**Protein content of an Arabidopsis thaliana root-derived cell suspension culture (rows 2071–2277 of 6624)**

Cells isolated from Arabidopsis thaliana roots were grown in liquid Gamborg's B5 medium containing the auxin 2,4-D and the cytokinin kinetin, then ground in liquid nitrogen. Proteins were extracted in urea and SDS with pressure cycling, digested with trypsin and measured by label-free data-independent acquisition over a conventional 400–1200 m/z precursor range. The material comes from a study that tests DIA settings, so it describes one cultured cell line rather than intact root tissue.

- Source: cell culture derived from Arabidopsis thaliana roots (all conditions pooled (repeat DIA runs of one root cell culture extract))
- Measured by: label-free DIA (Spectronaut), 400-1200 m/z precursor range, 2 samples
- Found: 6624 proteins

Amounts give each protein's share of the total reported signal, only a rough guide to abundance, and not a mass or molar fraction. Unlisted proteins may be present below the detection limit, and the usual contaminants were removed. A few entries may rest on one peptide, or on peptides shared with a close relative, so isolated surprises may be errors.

| gene | protein | amount (ppm) | detected in |
| --- | --- | --- | --- |
| At5g44720 | (thale cress) hypothetical protein | 92 | 2/2 |
| SEC8 | Exocyst complex component SEC8 | 92 | 2/2 |
| ERD7 | Protein EARLY-RESPONSIVE TO DEHYDRATION 7, chloroplastic | 92 | 2/2 |
| GLDP1 | Glycine dehydrogenase (decarboxylating) 1, mitochondrial | 92 | 2/2 |
| APS4 | ATP sulfurylase 4, chloroplastic | 92 | 2/2 |
| NAPRT2 | Nicotinate phosphoribosyltransferase 2 | 92 | 2/2 |
| CRN | Inactive leucine-rich repeat receptor-like protein kinase CORYNE | 92 | 2/2 |
| AT5G05520.1 |  | 92 | 2/2 |
| SBT1.7 | Subtilisin-like protease SBT1.7 | 92 | 2/2 |
| XK2 | Xylulose kinase 2 | 92 | 2/2 |
| HIR2 | Hypersensitive-induced response protein 2 | 92 | 2/2 |
| HIR4 | Hypersensitive-induced response protein 4 | 91 | 2/2 |
| KIN13B | Kinesin-like protein KIN-13B | 91 | 2/2 |
| P4H4 | Probable prolyl 4-hydroxylase 4 | 91 | 2/2 |
| CHR11 | ISWI chromatin-remodeling complex ATPase CHR11 | 91 | 2/2 |
| HO1 | Heme oxygenase 1, chloroplastic | 91 | 2/2 |
| RAP74 | Transcription initiation factor IIF subunit alpha | 91 | 2/2 |
| GSTU1 | Glutathione S-transferase U1 | 91 | 2/2 |
| PPC6-1 | Probable protein phosphatase 2C 33 | 91 | 2/2 |
| MS2 | 5-methyltetrahydropteroyltriglutamate--homocysteine methyltransferase 2 | 91 | 2/2 |
| PUR3 | Phosphoribosylglycinamide formyltransferase, chloroplastic | 91 | 2/2 |
| CGR3 | Probable pectin methylesterase CGR3 | 91 | 2/2 |
| WHY3 | Single-stranded DNA-binding protein WHY3, chloroplastic | 91 | 2/2 |
| PYD1 | Dihydropyrimidine dehydrogenase (NADP(+)), chloroplastic | 91 | 2/2 |
| At4g18930 | Cyclic phosphodiesterase | 91 | 2/2 |
| PP2AB1 | Serine/threonine protein phosphatase 2A 55 kDa regulatory subunit B alpha isoform | 91 | 2/2 |
| AT2G30200.1 |  | 91 | 2/2 |
| AT2G18740.1 |  | 91 | 2/2 |
| At5g26110 | non-specific serine/threonine protein kinase | 91 | 2/2 |
| SDN3 | Small RNA degrading nuclease 3 | 91 | 2/2 |
| PVA11 | Vesicle-associated protein 1-1 | 91 | 2/2 |
| HIPP26 | Heavy metal-associated isoprenylated plant protein 26 | 91 | 2/2 |
| At1g15480 | Pentatricopeptide repeat-containing protein At1g15480, mitochondrial | 91 | 2/2 |
| SOT17 | Cytosolic sulfotransferase 17 | 91 | 2/2 |
| HSP70-17 | Heat shock 70 kDa protein 17 | 91 | 2/2 |
| BCB | Blue copper protein | 91 | 2/2 |
| SSL8 | Protein STRICTOSIDINE SYNTHASE-LIKE 8 | 91 | 2/2 |
| At1g30070 | Calcyclin-binding protein | 91 | 2/2 |
| HTD1 | Protein HEAT STRESS TOLERANT DWD 1 | 91 | 2/2 |
| At1g65020 | At1g65020 | 90 | 2/2 |
| At1g14890 | Plant invertase/pectin methylesterase inhibitor superfamily protein | 90 | 2/2 |
| TMN11 | Transmembrane 9 superfamily member 11 | 90 | 2/2 |
| AAAS | Aladin | 90 | 2/2 |
| IMK2 | Probably inactive leucine-rich repeat receptor-like protein kinase IMK2 | 90 | 2/2 |
| NUP205 | Nuclear pore complex protein NUP205 | 90 | 2/2 |
| DIT1 | Dicarboxylate transporter 1, chloroplastic | 90 | 2/2 |
| AT3G56430.1 |  | 90 | 2/2 |
| LIF2 | Heterogeneous nuclear ribonucleoprotein Q | 90 | 2/2 |
| At3g47590 | Alpha/beta-Hydrolases superfamily protein | 90 | 2/2 |
| AGD8 | Probable ADP-ribosylation factor GTPase-activating protein AGD8 | 90 | 2/2 |
| FUC95A | Alpha-L-fucosidase 2 | 90 | 2/2 |
| MLP329 | MLP-like protein 329 | 90 | 2/2 |
| HST | Shikimate O-hydroxycinnamoyltransferase | 89 | 2/2 |
| BSK1 | Serine/threonine-protein kinase BSK1 | 89 | 2/2 |
| AT1G71920.1 |  | 89 | 2/2 |
| BRO1 | Vacuolar-sorting protein BRO1 | 89 | 2/2 |
| At1g77550 | At1g77550 | 89 | 2/2 |
| CCZ1A | Vacuolar fusion protein CCZ1 homolog A | 89 | 2/2 |
| SBP2 | Selenium-binding protein 2 | 89 | 2/2 |
| CIA1 | Protein CIA1 | 89 | 2/2 |
| VPS32.1 | Vacuolar protein sorting-associated protein 32 homolog 1 | 89 | 2/2 |
| PYD2 | Dihydropyrimidinase | 89 | 2/2 |
| At2g45060 | Alanine-tRNA ligase | 89 | 2/2 |
| ERDJ2A | DnaJ protein ERDJ2A | 89 | 2/2 |
| ERD15 | Protein EARLY RESPONSIVE TO DEHYDRATION 15 | 89 | 2/2 |
| PCS1 | Glutathione gamma-glutamylcysteinyltransferase 1 | 89 | 2/2 |
| DRG3 | Developmentally-regulated G-protein 3 | 89 | 2/2 |
| NAA10 | N-terminal acetyltransferase A complex catalytic subunit NAA10 | 89 | 2/2 |
| At4g12850 | (thale cress) hypothetical protein | 89 | 1/2 |
| CRWN3 | Protein CROWDED NUCLEI 3 | 89 | 2/2 |
| At2g45990 | Ribosomal RNA small subunit methyltransferase G | 89 | 2/2 |
| FC1 | Ferrochelatase-1, chloroplastic/mitochondrial | 89 | 2/2 |
| At5g03660 | Uncharacterized protein | 88 | 2/2 |
| At1g76140 | Prolyl endopeptidase | 88 | 2/2 |
| At1g20760 | Uncharacterized protein At1g20760 | 88 | 2/2 |
| AT1G24560.1 |  | 88 | 2/2 |
| UGT76B1 | UDP-glycosyltransferase 76B1 | 88 | 2/2 |
| GAMMA-ADR | AP-1 complex subunit gamma-1 | 88 | 2/2 |
| NAR1 | Protein NAR1 | 88 | 2/2 |
| CYB561A | Transmembrane ascorbate ferrireductase 1 | 88 | 2/2 |
| SLAH2/SLAH3 | S-type anion channel SLAH2 | 88 | 1/2 |
| At4g24270 | RRM domain-containing protein | 88 | 2/2 |
| At4g28440 | Uncharacterized protein At4g28440 | 88 | 2/2 |
| At2g42310 | Uncharacterized protein | 88 | 2/2 |
| At1g52730 | Serine-threonine kinase receptor-associated protein | 88 | 2/2 |
| FAAH | Fatty acid amide hydrolase | 88 | 2/2 |
| GSTU27 | Glutathione S-transferase U27 | 88 | 2/2 |
| CBP20 | Nuclear cap-binding protein subunit 2 | 88 | 2/2 |
| GSH2 | Glutathione synthetase, chloroplastic | 88 | 2/2 |
| AP4M | AP-4 complex subunit mu | 88 | 2/2 |
| YAO | U3 snoRNP-associated protein-like YAO | 88 | 2/2 |
| At5g11810 | Uncharacterized protein | 87 | 2/2 |
| PME44 | Probable pectinesterase/pectinesterase inhibitor 44 | 87 | 2/2 |
| At1g66800 | NAD(P)-binding Rossmann-fold superfamily protein | 87 | 2/2 |
| At2g36410 | Expressed protein | 87 | 2/2 |
| PMRT15 | Protein arginine N-methyltransferase 1.5 | 87 | 2/2 |
| VHA-d2 | V-type proton ATPase subunit d2 | 87 | 2/2 |
| At4g26620 | Sucrase-like protein | 87 | 2/2 |
| KTI5 | Kunitz trypsin inhibitor 5 | 87 | 2/2 |
| CRRSP58 | Cysteine-rich repeat secretory protein 58 | 87 | 2/2 |
| RRP44A | Exosome complex exonuclease RRP44 homolog A | 87 | 2/2 |
| UBC9/UBC8/UBC10 | SUMO-conjugating enzyme UBC9 | 87 | 2/2 |
| CML49 | Probable calcium-binding protein CML49 | 87 | 2/2 |
| 3BETAHSD/D3 | 3beta-hydroxysteroid-dehydrogenase/decarboxylase isoform 3 | 87 | 2/2 |
| At3g25545 | AT3g25550/MWL2_17 | 87 | 2/2 |
| AKR2A | Ankyrin repeat domain-containing protein 2A | 87 | 2/2 |
| At4g31140 | Glucan endo-1,3-beta-glucosidase 5 | 87 | 2/2 |
| At4g29120 | Probable 3-hydroxyisobutyrate dehydrogenase-like 1, mitochondrial | 87 | 2/2 |
| BIG1 | Brefeldin A-inhibited guanine nucleotide-exchange protein 1 | 87 | 2/2 |
| AT1G75640.1 |  | 87 | 2/2 |
| RFC4 | Replication factor C subunit 4 | 87 | 2/2 |
| AT3G61990.1 |  | 87 | 2/2 |
| At1g72170 | MICOS complex subunit Mic10 | 87 | 2/2 |
| ETFA | Electron transfer flavoprotein subunit alpha, mitochondrial | 86 | 2/2 |
| RABA1A | Ras-related protein RABA1a | 86 | 2/2 |
| At2g20820 | Expressed protein | 86 | 2/2 |
| AT5G48650.1 |  | 86 | 2/2 |
| CKA2 | Casein kinase II subunit alpha-2 | 86 | 2/2 |
| WHY1 | Single-stranded DNA-binding protein WHY1, chloroplastic | 86 | 2/2 |
| At1g29470 | Probable methyltransferase PMT24 | 86 | 2/2 |
| At1g21630 | Calcium-binding EF hand family protein | 86 | 2/2 |
| CPSF73-I | Cleavage and polyadenylation specificity factor subunit 3-I | 86 | 2/2 |
| NUP1 | Nuclear pore complex protein NUP1 | 86 | 2/2 |
| AT3G61540.1 |  | 86 | 2/2 |
| At4g10100 | Molybdopterin synthase sulfur carrier subunit | 86 | 2/2 |
| GTE4 | Transcription factor GTE4 | 86 | 2/2 |
| CBR1 | NADH--cytochrome b5 reductase 1 | 86 | 2/2 |
| RPN3B | 26S proteasome non-ATPase regulatory subunit 3 homolog B | 86 | 2/2 |
| SRK2D | Serine/threonine-protein kinase SRK2D | 86 | 2/2 |
| ASK4/ASK3 | SKP1-like protein 4 | 86 | 2/2 |
| APT5 | Adenine phosphoribosyltransferase 5 | 86 | 2/2 |
| MSBP2 | Membrane steroid-binding protein 2 | 86 | 2/2 |
| At2g20940 | DUF1279 domain-containing protein | 85 | 2/2 |
| SEC6 | Exocyst complex component SEC6 | 85 | 2/2 |
| DAPB2 | 4-hydroxy-tetrahydrodipicolinate reductase 2, chloroplastic | 85 | 2/2 |
| TOM7-1 | Mitochondrial import receptor subunit TOM7-1 | 85 | 2/2 |
| At4g15930 | Dynein light chain | 85 | 2/2 |
| At5g53620 | DUF7725 domain-containing protein | 85 | 2/2 |
| FKBP15-2 | Peptidyl-prolyl cis-trans isomerase FKBP15-2 | 85 | 2/2 |
| At4g33640 | Costars family protein At4g33640 | 85 | 2/2 |
| FPP5 | Filament-like plant protein 5 | 85 | 2/2 |
| At3g15180 | ARM repeat superfamily protein | 85 | 2/2 |
| At3g62810 | (thale cress) hypothetical protein | 85 | 2/2 |
| TUBA1 | Tubulin alpha-1 chain | 85 | 2/2 |
| VIP3 | WD repeat-containing protein VIP3 | 85 | 2/2 |
| SEC10a | Exocyst complex component SEC10a | 85 | 2/2 |
| At4g19610 | Nucleotide/nucleic acid binding protein | 85 | 2/2 |
| PIP1.4 | Probable aquaporin PIP1-4 | 85 | 2/2 |
| At4g20150 | Excitatory amino acid transporter | 85 | 2/2 |
| BETAC-AD | Beta-adaptin-like protein C | 85 | 2/2 |
| CAD4 | Cinnamyl alcohol dehydrogenase 4 | 85 | 2/2 |
| PMK | Phosphomevalonate kinase, peroxisomal | 85 | 2/2 |
| TS2 | Threonine synthase 2, chloroplastic | 85 | 2/2 |
| TOM6 | Mitochondrial import receptor subunit TOM6 homolog | 85 | 2/2 |
| PRF3 | Profilin-3 | 85 | 2/2 |
| ADT4 | Arogenate dehydratase 4, chloroplastic | 85 | 2/2 |
| RPP1A | Large ribosomal subunit protein P1w | 85 | 2/2 |
| UGT73B1 | UDP-glycosyltransferase 73B1 | 85 | 1/2 |
| BCAT6 | Branched-chain-amino-acid aminotransferase 6 | 85 | 2/2 |
| At3g07090 | AT3G07090 protein | 85 | 2/2 |
| At3g27220 | Kelch repeat-containing protein At3g27220 | 85 | 2/2 |
| PME1 | Pectinesterase 1 | 85 | 2/2 |
| SE | Serrate RNA effector molecule | 85 | 2/2 |
| CID12 | Polyadenylate-binding protein-interacting protein 12 | 84 | 2/2 |
| TPR4 | Topless-related protein 4 | 84 | 2/2 |
| PRS5 | Ribose-phosphate pyrophosphokinase 5, chloroplastic | 84 | 2/2 |
| MCM2 | DNA replication licensing factor MCM2 | 84 | 2/2 |
| HS1 | Stress-response A/B barrel domain-containing protein HS1 | 84 | 2/2 |
| At1g11930 | Pyridoxal phosphate homeostasis protein | 84 | 2/2 |
| CGS1 | Cystathionine gamma-synthase 1, chloroplastic | 84 | 2/2 |
| At1g48170 | Proteasome assembly chaperone | 84 | 2/2 |
| At5g17530 | phosphoglucomutase (alpha-D-glucose-1,6-bisphosphate-dependent) | 84 | 2/2 |
| At3g55430 | glucan endo-1,3-beta-D-glucosidase | 84 | 2/2 |
| RHM2 | Trifunctional UDP-glucose 4,6-dehydratase/UDP-4-keto-6-deoxy-D-glucose 3,5-epimerase/UDP-4-keto-L-rhamnose-reductase RHM2 | 84 | 2/2 |
| At1g66430 | Probable fructokinase-6, chloroplastic | 84 | 2/2 |
| At1g18250 | Thaumatin-like protein | 84 | 2/2 |
| TFIIS | Transcription elongation factor TFIIS | 84 | 2/2 |
| RFC1 | Replication factor C subunit 1 | 84 | 2/2 |
| At1g01350/At5g06420 | Zinc finger CCCH domain-containing protein 1 | 84 | 2/2 |
| SRP-54C | Signal recognition particle subunit SRP54 3 | 84 | 2/2 |
| At4g02370 | AT4g02370 protein | 84 | 2/2 |
| CLMP1 | Protein CLMP1 | 84 | 2/2 |
| EDS1 | Protein EDS1 | 83 | 2/2 |
| AKR2B | Ankyrin repeat domain-containing protein 2B | 83 | 2/2 |
| PMM | Phosphomannomutase | 83 | 2/2 |
| At4g30990 | ARM repeat superfamily protein | 83 | 2/2 |
| DCAF1 | DDB1- and CUL4-associated factor homolog 1 | 83 | 2/2 |
| At3g58660 | (thale cress) hypothetical protein | 83 | 2/2 |
| AT1G20225.1 |  | 83 | 2/2 |
| PAT1 | Anthranilate phosphoribosyltransferase, chloroplastic | 83 | 2/2 |
| DEK2 | DEK domain-containing chromatin-associated protein 2 | 83 | 2/2 |
| AT3G18035.1 |  | 83 | 2/2 |
| NIFU4 | NifU-like protein 4, mitochondrial | 83 | 2/2 |
| At3g22980 | Elongation factor-like 1 | 83 | 2/2 |
| At1g43190 | Polypyrimidine tract-binding protein homolog 3 | 83 | 2/2 |
| CHMP1B | ESCRT-related protein CHMP1B | 83 | 2/2 |
| MIC10 | MICOS complex subunit MIC10 | 83 | 2/2 |
| RABF1 | Ras-related protein RABF1 | 83 | 2/2 |
| At2g22230 | 3-hydroxyacyl-[acyl-carrier-protein] dehydratase | 83 | 2/2 |
| GLT1 | Glutamate synthase 1 [NADH], chloroplastic | 82 | 2/2 |
| At3g06040 | Ribosomal protein L12/ ATP-dependent Clp protease adaptor protein ClpS family protein | 82 | 2/2 |
| SIZ1 | E3 SUMO-protein ligase SIZ1 | 82 | 2/2 |
| At3g02420 | AT3g02420/F16B3_5 | 82 | 2/2 |
| At3g18240 | Small ribosomal subunit protein mS35 mitochondrial conserved domain-containing protein | 82 | 2/2 |
| ABCF4 | ABC transporter F family member 4 | 82 | 2/2 |
| AT5G64420.1 |  | 82 | 2/2 |
| PKL | CHD3-type chromatin-remodeling factor PICKLE | 82 | 2/2 |